**Similar to intersectin 2 (Q8IWI5) in Homo sapiens**

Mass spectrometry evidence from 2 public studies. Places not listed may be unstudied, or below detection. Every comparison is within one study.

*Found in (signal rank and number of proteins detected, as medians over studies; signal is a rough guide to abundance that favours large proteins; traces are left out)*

  SEM cells; rank 3600 of 8100 (1 study)
  KCNR cells; rank 4100 of 8700 (1 study)
  Mast97 cells; rank 4700 of 8700 (1 study)
  MAST109 cells; rank 4900 of 8700 (1 study)